== YtxH domain-containing protein (BT_3737) in Bacteroides thetaiotaomicron [Q8A1C9] ==

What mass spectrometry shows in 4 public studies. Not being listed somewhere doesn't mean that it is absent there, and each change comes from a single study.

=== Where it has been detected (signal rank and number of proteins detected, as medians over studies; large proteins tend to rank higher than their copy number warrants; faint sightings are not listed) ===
* cultured cells (Bacteroides thetaiotaomicron with Agathobacter rectalis) — rank 500 of 2000 (1 study)
* cultured cells — rank 550 of 1900 (4 studies, 500 to 650)

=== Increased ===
* Bacteroides thetaiotaomicron VPI-5482 cultures in minimal medium; egg-white protein vs glucose as sole carbon source: 4.5x (n=3)
* Bacteroides thetaiotaomicron VPI-5482 cultures in minimal medium; mucin vs glucose as sole carbon source: 4.7x (n=3)
* Bacteroides thetaiotaomicron VPI-5482 cultures in minimal medium; soy protein vs glucose as sole carbon source: 3.1x (n=3)
* Bacteroides thetaiotaomicron VPI-5482 cultures in minimal medium; yeast protein vs glucose as sole carbon source: 5.3x (n=3)
* whole cells of Bacteroides thetaiotaomicron VPI-5482; BT1221 (G6PDH) deletion vs wild type: 14x (n=6)
* whole cells of Bacteroides thetaiotaomicron VPI-5482; rokA (glucokinase) deletion vs wild type: 13x (n=5)
* whole cells of Bacteroides thetaiotaomicron VPI-5482; rokA deletion in ppGpp0 background vs ppGpp0 alone: 4.2x (n=6)

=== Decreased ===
* whole cells of Bacteroides thetaiotaomicron VPI-5482; ppGpp0 in rokA deletion vs rokA deletion alone: 2.8x (n=5)